ZEAMMB73_Zm00001d040603 – ATP-citrate synthase beta chain protein 2, Zea mays [A0A1D6MRM3]

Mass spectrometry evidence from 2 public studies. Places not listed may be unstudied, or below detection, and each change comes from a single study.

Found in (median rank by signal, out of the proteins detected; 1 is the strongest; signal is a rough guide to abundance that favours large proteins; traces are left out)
  embryo	no. 790 of 1700 (1 study)
  root	no. 1000 of 2200 (1 study)

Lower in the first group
  mature embryo vs immature embryo [mature zygotic embryos of maize Tuxpeño VS-535 vs immature zygotic embryos of maize Tuxpeño VS-535]: 2.2× (n=3)